# Schizosaccharomyces pombe rrp4, Exosome complex component rrp4

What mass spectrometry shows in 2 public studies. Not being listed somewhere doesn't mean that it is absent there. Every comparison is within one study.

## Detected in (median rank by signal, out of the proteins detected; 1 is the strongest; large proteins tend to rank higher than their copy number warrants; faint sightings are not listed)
• cultured cells: rank 1700 of 3600 (1 study)

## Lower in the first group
• Schizosaccharomyces pombe whole-cell lysates | phosphate-free medium for 12 h vs before starvation | 1.5×
• Schizosaccharomyces pombe whole-cell lysates | phosphate-free medium for 24 h vs before starvation | 1.7×